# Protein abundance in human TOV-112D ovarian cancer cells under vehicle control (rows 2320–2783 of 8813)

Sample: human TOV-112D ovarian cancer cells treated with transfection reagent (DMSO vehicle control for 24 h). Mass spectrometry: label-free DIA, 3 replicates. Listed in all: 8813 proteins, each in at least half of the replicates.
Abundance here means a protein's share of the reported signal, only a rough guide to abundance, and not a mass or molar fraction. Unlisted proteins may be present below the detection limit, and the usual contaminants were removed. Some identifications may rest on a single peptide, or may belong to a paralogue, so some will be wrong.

NXF1 (Nuclear RNA export factor 1): 50 ppm; H2AC20/H2AC18 (Histone H2A type 2-C): 50 ppm; RTCA (RNA 3'-terminal phosphate cyclase): 50 ppm; ANKLE2 (Ankyrin repeat and LEM domain-containing protein 2): 50 ppm; RABGAP1 (Rab GTPase-activating protein 1): 50 ppm; ATL2 (Atlastin-2): 50 ppm; PAPSS1 (Bifunctional 3'-phosphoadenosine 5'-phosphosulfate synthase 1): 50 ppm; MAPK3 (Mitogen-activated protein kinase 3): 50 ppm; NDUFB1 (NADH dehydrogenase [ubiquinone] 1 beta subcomplex subunit 1): 50 ppm; NECTIN2 (Nectin-2): 50 ppm; BRI3BP (BRI3-binding protein): 50 ppm; MICA (MHC class I polypeptide-related sequence A): 50 ppm.
LAMB1 (Laminin subunit beta-1): 50 ppm; SPG21 (Maspardin): 50 ppm; ARID1A (AT-rich interactive domain-containing protein 1A): 50 ppm; NUP58 (Nucleoporin p58/p45): 50 ppm; EXOSC3 (Exosome complex component RRP40): 50 ppm; METTL13 (eEF1A lysine and N-terminal methyltransferase): 50 ppm; ACBD3 (Golgi resident protein GCP60): 50 ppm; CDC27 (Cell division cycle protein 27 homolog): 50 ppm; TIMM10 (Mitochondrial import inner membrane translocase subunit Tim10): 50 ppm; RAB4A (Ras-related protein Rab-4A): 50 ppm; URB2 (Unhealthy ribosome biogenesis protein 2 homolog): 50 ppm; HIBADH (3-hydroxyisobutyrate dehydrogenase, mitochondrial): 50 ppm.
NAA25 (N-alpha-acetyltransferase 25, NatB auxiliary subunit): 50 ppm; PNPLA6 (Patatin-like phospholipase domain-containing protein 6): 50 ppm; DPYSL5 (Dihydropyrimidinase-related protein 5): 50 ppm; PAF1 (RNA polymerase II-associated factor 1 homolog): 50 ppm; ZC3H14 (Zinc finger CCCH domain-containing protein 14): 50 ppm; GPX8 (Probable glutathione peroxidase 8): 50 ppm; CHMP1A (Charged multivesicular body protein 1a): 50 ppm; EXOSC10 (Exosome complex component 10): 50 ppm; XPO7 (Exportin-7): 49 ppm; ECD (Protein ecdysoneless homolog): 49 ppm; PARN (Poly(A)-specific ribonuclease PARN): 49 ppm; UBE2O ((E3-independent) E2 ubiquitin-conjugating enzyme): 49 ppm.
CDK6 (Cyclin-dependent kinase 6): 49 ppm; MRPL17 (Large ribosomal subunit protein bL17m): 49 ppm; ARMC1 (Armadillo repeat-containing protein 1): 49 ppm; ATP7A (Copper-transporting ATPase 1): 49 ppm; RAB3GAP1 (Rab3 GTPase-activating protein catalytic subunit): 49 ppm; RTF1 (RNA polymerase-associated protein RTF1 homolog): 49 ppm; SMG1 (Serine/threonine-protein kinase SMG1): 49 ppm; SPC25 (Kinetochore protein Spc25): 49 ppm; NDUFA12 (NADH dehydrogenase [ubiquinone] 1 alpha subcomplex subunit 12): 49 ppm; CHP1 (Calcineurin B homologous protein 1): 49 ppm; ABRACL (Costars family protein ABRACL): 49 ppm; YTHDF2 (YTH domain-containing family protein 2): 49 ppm.
MCMBP (Mini-chromosome maintenance complex-binding protein): 49 ppm; FRG1 (Protein FRG1): 49 ppm; NLN (Neurolysin, mitochondrial): 49 ppm; EMC4 (ER membrane protein complex subunit 4): 49 ppm; CHTOP (Chromatin target of PRMT1 protein): 49 ppm; RAD21 (Double-strand-break repair protein rad21 homolog): 49 ppm; WDR45B (WD repeat domain phosphoinositide-interacting protein 3): 49 ppm; ELMOD2 (ELMO domain-containing protein 2): 49 ppm; NOC4L (Nucleolar complex protein 4 homolog): 49 ppm; TRNT1 (CCA tRNA nucleotidyltransferase 1, mitochondrial): 49 ppm; TMX4 (Thioredoxin-related transmembrane protein 4): 49 ppm; CNTNAP1 (Contactin-associated protein 1): 49 ppm.
CLPTM1L (Lipid scramblase CLPTM1L): 49 ppm; PLRG1 (Pleiotropic regulator 1): 49 ppm; HGH1 (Protein HGH1 homolog): 49 ppm; AGTRAP (Type-1 angiotensin II receptor-associated protein): 49 ppm; DHRS7 (Dehydrogenase/reductase SDR family member 7): 49 ppm; PLAA (Phospholipase A-2-activating protein): 48 ppm; DDX49 (Probable ATP-dependent RNA helicase DDX49): 48 ppm; RBBP9 (Serine hydrolase RBBP9): 48 ppm; NR2F1 (COUP transcription factor 1): 48 ppm; NUDT19 (Acyl-coenzyme A diphosphatase NUDT19): 48 ppm; RABL3 (Rab-like protein 3): 48 ppm; CHST14 (Carbohydrate sulfotransferase 14): 48 ppm.
RETREG3 (Reticulophagy regulator 3): 48 ppm; MED23 (Mediator of RNA polymerase II transcription subunit 23): 48 ppm; GPR89A/GPR89B (Golgi pH regulator A): 48 ppm; RAD50 (DNA repair protein RAD50): 48 ppm; SLC7A2 (Cationic amino acid transporter 2): 48 ppm; MTX1 (Metaxin-1): 48 ppm; CNOT3 (CCR4-NOT transcription complex subunit 3): 48 ppm; RFC1 (Replication factor C subunit 1): 48 ppm; SORD (Sorbitol dehydrogenase): 48 ppm; PCBD1 (Pterin-4-alpha-carbinolamine dehydratase): 48 ppm; SCPEP1 (Retinoid-inducible serine carboxypeptidase): 48 ppm; CLASP1 (CLIP-associating protein 1): 48 ppm.
ATP6V1F (V-type proton ATPase subunit F): 48 ppm; MRPL40 (Large ribosomal subunit protein mL40): 48 ppm; RRP7A (Ribosomal RNA-processing protein 7 homolog A): 48 ppm; MRPS34 (Small ribosomal subunit protein mS34): 48 ppm; GCSH (Glycine cleavage system H protein, mitochondrial): 48 ppm; SEC24B (Protein transport protein Sec24B): 48 ppm; CDK5 (Cyclin-dependent kinase 5): 48 ppm; IST1 (IST1 homolog): 48 ppm; ELP1 (Elongator complex protein 1): 48 ppm; TSG101 (Tumor susceptibility gene 101 protein): 48 ppm; ALG10 (Dol-P-Glc:Glc(2)Man(9)GlcNAc(2)-PP-Dol alpha-1,2-glucosyltransferase): 48 ppm; PCOLCE (Procollagen C-endopeptidase enhancer 1): 48 ppm.
MFF (Mitochondrial fission factor): 48 ppm; WDR19 (WD repeat-containing protein 19): 48 ppm; STRIP1 (Striatin-interacting protein 1): 48 ppm; NFATC2IP (NFATC2-interacting protein): 48 ppm; PSMD10 (26S proteasome non-ATPase regulatory subunit 10): 48 ppm; GSN (Gelsolin): 48 ppm; PSMG2 (Proteasome assembly chaperone 2): 48 ppm; DYNLL2 (Dynein light chain 2, cytoplasmic): 48 ppm; SLC25A10 (Mitochondrial dicarboxylate carrier): 48 ppm; CCNA2 (Cyclin-A2): 48 ppm; DDX41 (Probable ATP-dependent RNA helicase DDX41): 48 ppm; WASHC3 (WASH complex subunit 3): 48 ppm.
OVCA2 (Esterase OVCA2): 48 ppm; CPD (Carboxypeptidase D): 47 ppm; SRGAP2 (SLIT-ROBO Rho GTPase-activating protein 2): 47 ppm; ABCB7 (Iron-sulfur clusters transporter ABCB7, mitochondrial): 47 ppm; LRRC57 (Leucine-rich repeat-containing protein 57): 47 ppm; KIF11 (Kinesin-like protein KIF11): 47 ppm; CCAR1 (Cell division cycle and apoptosis regulator protein 1): 47 ppm; CAB39 (Calcium-binding protein 39): 47 ppm; MAPK6 (Mitogen-activated protein kinase 6): 47 ppm; STXBP1 (Syntaxin-binding protein 1): 47 ppm; SECISBP2 (Selenocysteine insertion sequence-binding protein 2): 47 ppm; SFXN3 (Sideroflexin-3): 47 ppm.
POP1 (Ribonucleases P/MRP protein subunit POP1): 47 ppm; RLF (Zinc finger protein Rlf): 47 ppm; POP7 (Ribonuclease P protein subunit p20): 47 ppm; ACP2 (Lysosomal acid phosphatase): 47 ppm; DNAJC3 (DnaJ homolog subfamily C member 3): 47 ppm; EXOC7 (Exocyst complex component 7): 47 ppm; NDUFB9 (NADH dehydrogenase [ubiquinone] 1 beta subcomplex subunit 9): 47 ppm; CHMP3 (Charged multivesicular body protein 3): 47 ppm; GTF2F1 (General transcription factor IIF subunit 1): 47 ppm; RPS19BP1 (Active regulator of SIRT1): 47 ppm; AHCYL1 (S-adenosylhomocysteine hydrolase-like protein 1): 47 ppm; CCDC86 (Coiled-coil domain-containing protein 86): 47 ppm.
RAVER1 (Ribonucleoprotein PTB-binding 1): 47 ppm; MICAL1 ([F-actin]-monooxygenase MICAL1): 47 ppm; SPRYD4 (SPRY domain-containing protein 4): 47 ppm; CAT (Catalase): 47 ppm; MAK16 (Protein MAK16 homolog): 47 ppm; PPP1R9B (Neurabin-2): 47 ppm; MRPL44 (Large ribosomal subunit protein mL44): 47 ppm; DNAJC10 (DnaJ homolog subfamily C member 10): 47 ppm; RBM26 (RNA-binding protein 26): 47 ppm; CSRP2 (Cysteine and glycine-rich protein 2): 47 ppm; GRN (Progranulin): 46 ppm; CCS (Copper chaperone for superoxide dismutase): 46 ppm.
PGM3 (Phosphoacetylglucosamine mutase): 46 ppm; CHD8 (Chromodomain-helicase-DNA-binding protein 8): 46 ppm; SGPL1 (Sphingosine-1-phosphate lyase 1): 46 ppm; GORASP2 (Golgi reassembly-stacking protein 2): 46 ppm; BORCS5 (BLOC-1-related complex subunit 5): 46 ppm; NKRF (NF-kappa-B-repressing factor): 46 ppm; SLC4A2 (Anion exchange protein 2): 46 ppm; GSPT2 (Eukaryotic peptide chain release factor GTP-binding subunit ERF3B): 46 ppm; RHOT2 (Mitochondrial Rho GTPase 2): 46 ppm; ARHGEF1 (Rho guanine nucleotide exchange factor 1): 46 ppm; ARL8A (ADP-ribosylation factor-like protein 8A): 46 ppm; CASP6 (Caspase-6): 46 ppm.
DYNLT1 (Dynein light chain Tctex-type 1): 46 ppm; RABEP2 (Rab GTPase-binding effector protein 2): 46 ppm; PSME3IP1 (PSME3-interacting protein): 46 ppm; EMC6 (ER membrane protein complex subunit 6): 46 ppm; SMN1 (Survival motor neuron protein): 46 ppm; AP2S1 (AP-2 complex subunit sigma): 46 ppm; CD46 (Membrane cofactor protein): 46 ppm; NDUFB4 (NADH dehydrogenase [ubiquinone] 1 beta subcomplex subunit 4): 46 ppm; CGN (Cingulin): 46 ppm; RCL1 (RNA 3'-terminal phosphate cyclase-like protein): 46 ppm; ZMYM3 (Zinc finger MYM-type protein 3): 46 ppm; CNOT9 (CCR4-NOT transcription complex subunit 9): 46 ppm.
MRPL3 (Large ribosomal subunit protein uL3m): 46 ppm; GTF3C1 (General transcription factor 3C polypeptide 1): 46 ppm; DERL2 (Derlin-2): 46 ppm; AQR (RNA helicase aquarius): 45 ppm; SDF4 (45 kDa calcium-binding protein): 45 ppm; NUP50 (Nuclear pore complex protein Nup50): 45 ppm; JAGN1 (Protein jagunal homolog 1): 45 ppm; SPART (Spartin): 45 ppm; EIF4A2 (Eukaryotic initiation factor 4A-II): 45 ppm; ZCCHC8 (Zinc finger CCHC domain-containing protein 8): 45 ppm; STK4 (Serine/threonine-protein kinase 4): 45 ppm; THUMPD1 (THUMP domain-containing protein 1): 45 ppm.
CDC42BPB (Serine/threonine-protein kinase MRCK beta): 45 ppm; PRAME (Melanoma antigen preferentially expressed in tumors): 45 ppm; ATXN3 (Ataxin-3): 45 ppm; DHODH (Dihydroorotate dehydrogenase (quinone), mitochondrial): 45 ppm; ILKAP (Integrin-linked kinase-associated serine/threonine phosphatase 2C): 45 ppm; FAF1 (FAS-associated factor 1): 45 ppm; ATOX1 (Copper transport protein ATOX1): 45 ppm; ATR (Serine/threonine-protein kinase ATR): 45 ppm; MAPK14 (Mitogen-activated protein kinase 14): 45 ppm; ABHD11 (sn-1-specific diacylglycerol lipase ABHD11): 45 ppm; RRAGA (Ras-related GTP-binding protein A): 45 ppm; PKP4 (Plakophilin-4): 45 ppm.
ACYP1 (Acylphosphatase-1): 45 ppm; RNF2 (E3 ubiquitin-protein ligase RING2): 45 ppm; RAB5A (Ras-related protein Rab-5A): 45 ppm; CTPS2 (CTP synthase 2): 45 ppm; CDCA8 (Borealin): 45 ppm; TMED4 (Transmembrane emp24 domain-containing protein 4): 45 ppm; RHOT1 (Mitochondrial Rho GTPase 1): 45 ppm; GTF3C4 (General transcription factor 3C polypeptide 4): 45 ppm; PPAN (Suppressor of SWI4 1 homolog): 44 ppm; SUMF2 (Inactive C-alpha-formylglycine-generating enzyme 2): 44 ppm; LIG3 (DNA ligase 3): 44 ppm; RBM12B (RNA-binding protein 12B): 44 ppm.
WNK1 (Serine/threonine-protein kinase WNK1): 44 ppm; TMA16 (Translation machinery-associated protein 16): 44 ppm; MRPL43 (Large ribosomal subunit protein mL43): 44 ppm; TBCC (Tubulin-specific chaperone C): 44 ppm; CUX1 (Homeobox protein cut-like 1): 44 ppm; THOC6 (THO complex subunit 6): 44 ppm; TOR1A (Torsin-1A): 44 ppm; ACSL1 (Long-chain-fatty-acid--CoA ligase 1): 44 ppm; STK39 (STE20/SPS1-related proline-alanine-rich protein kinase): 44 ppm; GET4 (Golgi to ER traffic protein 4 homolog): 44 ppm; LYPLA2 (Acyl-protein thioesterase 2): 44 ppm; CT45A8/CT45A9/CT45A2 (Cancer/testis antigen family 45 member A8): 44 ppm.
ALKBH5 (RNA demethylase ALKBH5): 44 ppm; VWA8 (von Willebrand factor A domain-containing protein 8): 44 ppm; UBE2S (Ubiquitin-conjugating enzyme E2 S): 44 ppm; KIN (DNA/RNA-binding protein KIN17): 44 ppm; CDK5RAP3 (CDK5 regulatory subunit-associated protein 3): 44 ppm; EXOSC9 (Exosome complex component RRP45): 44 ppm; DIS3 (Exosome complex exonuclease RRP44): 44 ppm; BCKDHB (2-oxoisovalerate dehydrogenase subunit beta, mitochondrial): 44 ppm; GALNT2 (Polypeptide N-acetylgalactosaminyltransferase 2): 44 ppm; GSTM2 (Glutathione S-transferase Mu 2): 44 ppm; KPNA1 (Importin subunit alpha-5): 44 ppm; UBE2Q1 (Ubiquitin-conjugating enzyme E2 Q1): 44 ppm.
PSME4 (Proteasome activator complex subunit 4): 44 ppm; NHEJ1 (Non-homologous end-joining factor 1): 44 ppm; ATXN7L3B (Ataxin-7-like protein 3B): 44 ppm; TPBG (Trophoblast glycoprotein): 44 ppm; CHAMP1 (Chromosome alignment-maintaining phosphoprotein 1): 44 ppm; AP3M1 (AP-3 complex subunit mu-1): 44 ppm; NEK9 (Serine/threonine-protein kinase Nek9): 44 ppm; CSRP1 (Cysteine and glycine-rich protein 1): 44 ppm; RTN4IP1 (NAD(P)H oxidoreductase RTN4IP1, mitochondrial): 44 ppm; MCCC2 (Methylcrotonoyl-CoA carboxylase beta chain, mitochondrial): 44 ppm; UBE3A (Ubiquitin-protein ligase E3A): 44 ppm; NNT (NAD(P) transhydrogenase, mitochondrial): 44 ppm.
GATAD2A (Transcriptional repressor p66-alpha): 44 ppm; TOMM20 (Mitochondrial import receptor subunit TOM20 homolog): 43 ppm; DDRGK1 (DDRGK domain-containing protein 1): 43 ppm; NECAP2 (Adaptin ear-binding coat-associated protein 2): 43 ppm; TIMM17B (Mitochondrial import inner membrane translocase subunit Tim17-B): 43 ppm; SNAP29 (Synaptosomal-associated protein 29): 43 ppm; CSTF3 (Cleavage stimulation factor subunit 3): 43 ppm; UNC119B (Protein unc-119 homolog B): 43 ppm; DDX10 (Probable ATP-dependent RNA helicase DDX10): 43 ppm; QNG1 (Queuosine 5'-phosphate N-glycosylase/hydrolase): 43 ppm; HECTD1 (E3 ubiquitin-protein ligase HECTD1): 43 ppm; SQLE (Squalene monooxygenase): 43 ppm.
PHF5A (PHD finger-like domain-containing protein 5A): 43 ppm; PREB (Guanine nucleotide-exchange factor SEC12): 43 ppm; PPP6R3 (Serine/threonine-protein phosphatase 6 regulatory subunit 3): 43 ppm; PURA (Transcriptional activator protein Pur-alpha): 43 ppm; NFAT5 (Nuclear factor of activated T-cells 5): 43 ppm; VAMP7 (Vesicle-associated membrane protein 7): 43 ppm; COASY (Bifunctional coenzyme A synthase): 43 ppm; SLC7A5 (Large neutral amino acids transporter small subunit 1): 43 ppm; ACADSB (Short/branched chain specific acyl-CoA dehydrogenase, mitochondrial): 43 ppm; GTPBP10 (GTP-binding protein 10): 43 ppm; SLC30A7 (Zinc transporter 7): 43 ppm; ENOPH1 (Enolase-phosphatase E1): 43 ppm.
PMF1 (Polyamine-modulated factor 1): 43 ppm; DDX19A/DDX25 (ATP-dependent RNA helicase DDX19A): 43 ppm; BRD4 (Bromodomain-containing protein 4): 43 ppm; LZIC (Protein LZIC): 43 ppm; ITGA5 (Integrin alpha-5): 43 ppm; DRG2 (Developmentally-regulated GTP-binding protein 2): 43 ppm; HAX1 (HCLS1-associated protein X-1): 43 ppm; INF2 (Inverted formin-2): 43 ppm; IFIH1 (Interferon-induced helicase C domain-containing protein 1): 43 ppm; ATP6V1D (V-type proton ATPase subunit D): 43 ppm; TRMT1L (tRNA (guanine(27)-N(2))-dimethyltransferase): 43 ppm; ZC3HAV1 (Zinc finger CCCH-type antiviral protein 1): 43 ppm.
SLC25A22 (Mitochondrial glutamate carrier 1): 43 ppm; CLCC1 (Chloride channel CLIC-like protein 1): 43 ppm; HEXIM1 (Protein HEXIM1): 43 ppm; DDX50 (ATP-dependent RNA helicase DDX50): 43 ppm; ARF5 (ADP-ribosylation factor 5): 43 ppm; SKIC2 (Superkiller complex protein 2): 43 ppm; SLC11A2 (Natural resistance-associated macrophage protein 2): 43 ppm; ARHGAP35 (Rho GTPase-activating protein 35): 43 ppm; TERF2 (Telomeric repeat-binding factor 2): 43 ppm; LRWD1 (Leucine-rich repeat and WD repeat-containing protein 1): 43 ppm; YME1L1 (ATP-dependent zinc metalloprotease YME1L1): 43 ppm; EIPR1 (EARP and GARP complex-interacting protein 1): 43 ppm.
EFHD2 (EF-hand domain-containing protein D2): 43 ppm; OGFR (Opioid growth factor receptor): 43 ppm; OCRL (Inositol polyphosphate 5-phosphatase OCRL): 42 ppm; PIGU (GPI-anchor transamidase component PIGU): 42 ppm; DNAJB6 (DnaJ homolog subfamily B member 6): 42 ppm; RPAP3 (RNA polymerase II-associated protein 3): 42 ppm; MRPS6 (Small ribosomal subunit protein bS6m): 42 ppm; C2orf49 (Ashwin): 42 ppm; LEMD2 (LEM domain-containing protein 2): 42 ppm; EXOC2 (Exocyst complex component 2): 42 ppm; THBS1 (Thrombospondin-1): 42 ppm; CSNK2A2 (Casein kinase II subunit alpha'): 42 ppm.
VAMP3 (Vesicle-associated membrane protein 3): 42 ppm; STUB1 (E3 ubiquitin-protein ligase CHIP): 42 ppm; TTC4 (Tetratricopeptide repeat protein 4): 42 ppm; PDCD6 (Programmed cell death protein 6): 42 ppm; TUBGCP2 (Gamma-tubulin complex component 2): 42 ppm; HBS1L (HBS1-like protein): 42 ppm; SLC25A17 (Peroxisomal membrane protein PMP34): 42 ppm; CUL4A (Cullin-4A): 42 ppm; MIEN1 (Migration and invasion enhancer 1): 42 ppm; GATB (Glutamyl-tRNA(Gln) amidotransferase subunit B, mitochondrial): 42 ppm; SLC27A4 (Long-chain fatty acid transport protein 4): 42 ppm; LAMTOR2 (Ragulator complex protein LAMTOR2): 42 ppm.
TRPS1 (Zinc finger transcription factor Trps1): 42 ppm; RAB1A (Ras-related protein Rab-1A): 42 ppm; SSU72 (RNA polymerase II subunit A C-terminal domain phosphatase SSU72): 42 ppm; SLFN11 (Schlafen family member 11): 42 ppm; TOM1L1 (TOM1-like protein 1): 42 ppm; CIT (Citron Rho-interacting kinase): 42 ppm; MYCBP (c-Myc-binding protein): 42 ppm; EDEM2 (ER degradation-enhancing alpha-mannosidase-like protein 2): 42 ppm; MRPL14 (Large ribosomal subunit protein uL14m): 42 ppm; TXNRD2 (Thioredoxin reductase 2, mitochondrial): 42 ppm; CD2BP2 (CD2 antigen cytoplasmic tail-binding protein 2): 42 ppm; WASHC4 (WASH complex subunit 4): 42 ppm.
RAB8A (Ras-related protein Rab-8A): 42 ppm; PDLIM5 (PDZ and LIM domain protein 5): 42 ppm; GALNS (N-acetylgalactosamine-6-sulfatase): 42 ppm; HEBP2 (Heme-binding protein 2): 42 ppm; NUDCD2 (NudC domain-containing protein 2): 42 ppm; HTATSF1 (17S U2 SnRNP complex component HTATSF1): 42 ppm; PTPN1 (Tyrosine-protein phosphatase non-receptor type 1): 42 ppm; ISCU (Iron-sulfur cluster assembly enzyme ISCU): 42 ppm; RNF213 (E3 ubiquitin-protein ligase RNF213): 42 ppm; RAB3GAP2 (Rab3 GTPase-activating protein non-catalytic subunit): 42 ppm; GEMIN4 (Gem-associated protein 4): 41 ppm; NDUFB8 (NADH dehydrogenase [ubiquinone] 1 beta subcomplex subunit 8, mitochondrial): 41 ppm.
MTMR4 (Phosphatidylinositol-3,5-bisphosphate 3-phosphatase MTMR4): 41 ppm; RNF20 (E3 ubiquitin-protein ligase BRE1A): 41 ppm; DIP2B (Disco-interacting protein 2 homolog B): 41 ppm; ZYG11B (Protein zyg-11 homolog B): 41 ppm; MSTO1 (Protein misato homolog 1): 41 ppm; AAGAB (Alpha- and gamma-adaptin-binding protein p34): 41 ppm; GPATCH11 (G patch domain-containing protein 11): 41 ppm; DLX6 (Homeobox protein DLX-6): 41 ppm; TDRKH (Tudor and KH domain-containing protein): 41 ppm; DPP9 (Dipeptidyl peptidase 9): 41 ppm; GSK3A (Glycogen synthase kinase-3 alpha): 41 ppm; MRPL34 (Large ribosomal subunit protein bL34m): 41 ppm.
APH1A (Gamma-secretase subunit APH-1A): 41 ppm; TUT4 (Terminal uridylyltransferase 4): 41 ppm; PTPN2 (Tyrosine-protein phosphatase non-receptor type 2): 41 ppm; SLC47A1 (Multidrug and toxin extrusion protein 1): 41 ppm; PPFIBP1 (Liprin-beta-1): 41 ppm; WDR13 (WD repeat-containing protein 13): 41 ppm; TAOK1 (Serine/threonine-protein kinase TAO1): 41 ppm; SHCBP1 (SHC SH2 domain-binding protein 1): 41 ppm; THADA (tRNA (32-2'-O)-methyltransferase regulator THADA): 41 ppm; AHCTF1 (Protein ELYS): 41 ppm; MVK (Mevalonate kinase): 41 ppm; TSC2 (Tuberin): 41 ppm.
COPS7A (COP9 signalosome complex subunit 7a): 41 ppm; SLC16A1 (Monocarboxylate transporter 1): 41 ppm; YAF2 (YY1-associated factor 2): 41 ppm; BNIP1 (Vesicle transport protein SEC20): 41 ppm; HIBCH (3-hydroxyisobutyryl-CoA hydrolase, mitochondrial): 41 ppm; GON7 (EKC/KEOPS complex subunit GON7): 41 ppm; RNF126 (E3 ubiquitin-protein ligase RNF126): 41 ppm; TIA1 (Cytotoxic granule associated RNA binding protein TIA1): 41 ppm; PRIM1 (DNA primase small subunit): 41 ppm; BAZ1A (Bromodomain adjacent to zinc finger domain protein 1A): 41 ppm; HPF1 (Histone PARylation factor 1): 41 ppm; ZNF280C (Zinc finger protein 280C): 41 ppm.
PSEN1 (Presenilin-1): 41 ppm; COA7 (Cytochrome c oxidase assembly factor 7): 41 ppm; IFI27L2 (Interferon alpha-inducible protein 27-like protein 2): 41 ppm; UBE2A (Ubiquitin-conjugating enzyme E2 A): 41 ppm; LYN (Tyrosine-protein kinase Lyn): 41 ppm; ORC5 (Origin recognition complex subunit 5): 41 ppm; ERI3 (ERI1 exoribonuclease 3): 41 ppm; RARS2 (Probable arginine--tRNA ligase, mitochondrial): 41 ppm; SNX12 (Sorting nexin-12): 41 ppm; LSAMP (Limbic system-associated membrane protein): 41 ppm; FAM3C (Protein FAM3C): 41 ppm; HDHD2 (Haloacid dehalogenase-like hydrolase domain-containing protein 2): 41 ppm.
RBMS2 (RNA-binding motif, single-stranded-interacting protein 2): 41 ppm; EI24 (Etoposide-induced protein 2.4 homolog): 40 ppm; SAMD1 (Sterile alpha motif domain-containing protein 1): 40 ppm; LMAN2L (VIP36-like protein): 40 ppm; RAB11A (Ras-related protein Rab-11A): 40 ppm; GNAI3 (Guanine nucleotide-binding protein G(i) subunit alpha-3): 40 ppm; LMO7 (LIM domain only protein 7): 40 ppm; NLE1 (Notchless protein homolog 1): 40 ppm; PEF1 (Peflin): 40 ppm; CSNK1D (Casein kinase I isoform delta): 40 ppm; DNPEP (Aspartyl aminopeptidase): 40 ppm; MAP7D1 (MAP7 domain-containing protein 1): 40 ppm.
SPTLC2 (Serine palmitoyltransferase 2): 40 ppm; SLC25A15 (Mitochondrial ornithine transporter 1): 40 ppm; RMDN3 (Regulator of microtubule dynamics protein 3): 40 ppm; NAE1 (NEDD8-activating enzyme E1 regulatory subunit): 40 ppm; SLC1A4 (Neutral amino acid transporter A): 40 ppm; PPIL4 (Peptidyl-prolyl cis-trans isomerase-like 4): 40 ppm; UBXN4 (UBX domain-containing protein 4): 40 ppm; PTP4A1 (Protein tyrosine phosphatase type IVA 1): 40 ppm; CISD1 (CDGSH iron-sulfur domain-containing protein 1): 40 ppm; AKAP8L (A-kinase anchor protein 8-like): 40 ppm; PLXNB2 (Plexin-B2): 40 ppm; PRKCA (Protein kinase C alpha type): 40 ppm.
ROCK2 (Rho-associated protein kinase 2): 40 ppm; GLYR1 (Cytokine-like nuclear factor N-PAC): 40 ppm; NELFCD (Negative elongation factor C/D): 40 ppm; TMEM35A (Novel acetylcholine receptor chaperone): 40 ppm; HGS (Hepatocyte growth factor-regulated tyrosine kinase substrate): 40 ppm; SUGP2 (SURP and G-patch domain-containing protein 2): 40 ppm; MOV10 (Helicase MOV-10): 40 ppm; ALG5 (Dolichyl-phosphate beta-glucosyltransferase): 40 ppm; RBMX2 (RNA-binding motif protein, X-linked 2): 40 ppm; PAWR (PRKC apoptosis WT1 regulator protein): 40 ppm; RTN3 (Reticulon-3): 40 ppm; LEMD3 (Inner nuclear membrane protein Man1): 40 ppm.
SH3PXD2B (SH3 and PX domain-containing protein 2B): 40 ppm; RNASEH2A (Ribonuclease H2 subunit A): 40 ppm; TIMM9 (Mitochondrial import inner membrane translocase subunit Tim9): 40 ppm; MVD (Diphosphomevalonate decarboxylase): 40 ppm; CYFIP2 (Cytoplasmic FMR1-interacting protein 2): 40 ppm; TMEM192 (Transmembrane protein 192): 40 ppm; NSL1 (Kinetochore-associated protein NSL1 homolog): 40 ppm; ARFGAP3 (ADP-ribosylation factor GTPase-activating protein 3): 40 ppm; ARAP1 (Arf-GAP with Rho-GAP domain, ANK repeat and PH domain-containing protein 1): 40 ppm; MESD (LRP chaperone MESD): 40 ppm; DDI2 (Protein DDI1 homolog 2): 40 ppm; CDC16 (Cell division cycle protein 16 homolog): 40 ppm.
SLC5A6 (Sodium-dependent multivitamin transporter): 40 ppm; PREPL (Prolyl endopeptidase-like): 40 ppm; LARS2 (Leucine--tRNA ligase, mitochondrial): 40 ppm; SDHC (Succinate dehydrogenase cytochrome b560 subunit, mitochondrial): 39 ppm; PTK2 (Focal adhesion kinase 1): 39 ppm; CAMK1 (Calcium/calmodulin-dependent protein kinase type 1): 39 ppm; NUMB (Protein numb homolog): 39 ppm; PRKAA1 (5'-AMP-activated protein kinase catalytic subunit alpha-1): 39 ppm; ADGRE5 (Adhesion G protein-coupled receptor E5): 39 ppm; MRPL18 (Large ribosomal subunit protein uL18m): 39 ppm; MMUT (Methylmalonyl-CoA mutase, mitochondrial): 39 ppm; KRTCAP2 (Dolichyl-diphosphooligosaccharide--protein glycosyltransferase subunit KCP2): 39 ppm.
RNF114 (E3 ubiquitin-protein ligase RNF114): 39 ppm; LEO1 (RNA polymerase-associated protein LEO1): 39 ppm; SRSF4 (Serine/arginine-rich splicing factor 4): 39 ppm; TSR2 (Pre-rRNA-processing protein TSR2 homolog): 39 ppm; CHCHD4 (Mitochondrial intermembrane space import and assembly protein 40): 39 ppm; LAMC1 (Laminin subunit gamma-1): 39 ppm; RPF1 (Ribosome production factor 1): 39 ppm; GCLC (Glutamate--cysteine ligase catalytic subunit): 39 ppm; CCDC43 (Coiled-coil domain-containing protein 43): 39 ppm; DCTD (Deoxycytidylate deaminase): 39 ppm; RBM22 (Pre-mRNA-splicing factor RBM22): 39 ppm; CPSF4 (Cleavage and polyadenylation specificity factor subunit 4): 39 ppm.
ARHGEF11 (Rho guanine nucleotide exchange factor 11): 39 ppm; CDK4 (Cyclin-dependent kinase 4): 39 ppm; TXNL4A (Thioredoxin-like protein 4A): 39 ppm; TTK (Dual specificity protein kinase TTK): 39 ppm; TRAM1 (Translocating chain-associated membrane protein 1): 39 ppm; DBNL (Drebrin-like protein): 39 ppm; GLI3 (Transcriptional activator GLI3): 39 ppm; SEC24A (Protein transport protein Sec24A): 39 ppm.